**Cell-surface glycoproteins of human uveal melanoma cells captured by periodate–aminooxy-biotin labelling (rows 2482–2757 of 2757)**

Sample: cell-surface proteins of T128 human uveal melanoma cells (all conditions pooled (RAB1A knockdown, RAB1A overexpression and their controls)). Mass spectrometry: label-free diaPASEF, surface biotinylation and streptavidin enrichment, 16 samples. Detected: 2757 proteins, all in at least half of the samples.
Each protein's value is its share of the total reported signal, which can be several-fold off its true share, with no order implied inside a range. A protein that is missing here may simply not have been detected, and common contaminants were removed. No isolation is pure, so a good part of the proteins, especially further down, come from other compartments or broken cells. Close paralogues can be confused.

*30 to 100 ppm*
- ABRAXAS2
- ACP2
- ACSF3
- AGO2
- AGPAT5
- AKR7A2
- ANXA5
- ATAD3B
- ATP5MG
- ATR
- BCR
- BOP1
- CA2
- CAMSAP3
- CAPN7
- CDC5L
- CDK13
- CDKN2A
- CFAP20
- CHEK1
- CHTF18
- CIAO3
- CMAS
- CMSS1
- CNOT2
- COG1
- DHRS4L1/DHRS4
- DHX37
- EPHX1
- EPPK1
- EPS15
- FGFR4
- FKBP10
- FMR1
- GHDC
- GNPAT
- HAUS3
- HBS1L
- HMOX2
- HNRNPA0
- HPF1
- HPS6
- HSD17B7
- INTS13
- IQGAP2
- LNPK
- LPCAT2
- LRP5
- LRPAP1
- LTN1
- LTV1
- MACF1
- MAN2A1
- MCAT
- MRPL12
- MRPL18
- MRPL4
- MTMR6
- NAA16
- NDRG3
- NKRF
- NOL9
- NPTX2
- NR3C1
- NUP62
- NUP85
- PARP2
- PEPD
- PITPNB
- POLDIP3
- POLR3C
- PTGR3
- RADX
- RANBP10
- RAVER2
- RB1
- RNGTT
- SHCBP1
- SMN1
- SMYD3
- SPOCK2
- SRGAP2
- SSBP1
- STK39
- TBCE
- TBL2
- TEX10
- TIMELESS
- TIMP3
- TKFC
- TMA16
- TMEM161A
- TNIK
- TRAPPC8
- TRIM11
- UBR2
- VAV2
- VCPIP1
- XPO4
- XRCC3
- ZC3H14
- ZYG11B

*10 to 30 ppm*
- ACAA1
- ACADVL
- ACTN4
- AK1
- ALDH5A1
- ALKBH5
- AMIGO1
- AMZ2
- APAF1
- APEH
- ARHGAP1
- ARL2
- ASB6
- ATL3
- BAZ1A
- BCAT2
- BTN1A1
- BUD23
- CC2D1A
- CCNL2
- CDH7
- CDK5RAP3
- CEP170
- CEP85
- CHAF1A
- CKAP2
- CMBL
- CNOT10
- CNOT4
- CNOT8
- COL4A1
- COLGALT1
- CSTF3
- CTU2
- DCP1A
- DECR2
- DENND6A
- DHRS2
- DHX16
- DHX40
- DIDO1
- DISP2
- DMD
- DNM1
- DOCK11
- DPH1
- DPP3
- DPYSL4
- DYNC2LI1
- EML4
- EPB41L5
- ESPL1
- EXOSC4
- FABP5
- FAH
- FAM3C
- FBXO9
- GAN
- GDI1
- GLA
- GPAT4
- GPATCH8
- GPT2
- GRHPR
- GTF2F1
- GTPBP6
- GYG1
- HECTD3
- HSPA13
- HTATSF1
- IGSF1
- INF2
- INTS10
- IQCB1
- ITPR3
- KATNB1
- KCNC4
- KDM1A
- KIF15
- KIF21A
- KLHDC4
- KTN1
- LEPR
- LETMD1
- LIMD1
- LMNB1
- LRIG2
- LRIG3
- LRRC57
- MAGED1
- MAP1B
- MCL1
- MDK
- MED14
- MED24
- METTL16
- MOV10
- MPP7
- MRPL44
- MRPS22
- MTA1
- MTFP1
- NAA50
- NCOA3
- NHEJ1
- NOA1
- NOMO3/NOMO2/NOMO1
- PAIP1
- PAPSS2
- PCDH20
- PDPK1/PDPK2P
- PHKA1
- PICALM
- PIGK
- PLAUR
- PLOD2
- PMVK
- POLR1A
- PRP4K
- PXN
- QRICH1
- RAB29
- RAD18
- RBM14
- RBPJ
- RFC1
- RIOK3
- RNF213
- RSL1D1
- SARM1
- SART1
- SETD3
- SFSWAP
- SHPK
- SLAIN1
- SLC37A3
- SMAD4
- SMU1
- SNRPF
- SNX4
- SPAG5
- SPTAN1
- SPTBN1
- STEAP2
- SUPV3L1
- TBL1XR1
- TFB1M
- TFPI
- THAP11
- THOC1
- TM9SF1
- TMED7
- TNRC6C
- TOR1AIP1
- TPMT
- TTI2
- TWF2
- UBE2K
- UGP2
- VPS11
- VPS51
- VRK2
- WAC
- WDCP
- WDR44
- WDR75
- XPNPEP1
- YKT6
- ZFYVE16

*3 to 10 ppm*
- MAP3K7
- MYO1E
- PDE4DIP
- PNPT1
- TRUB1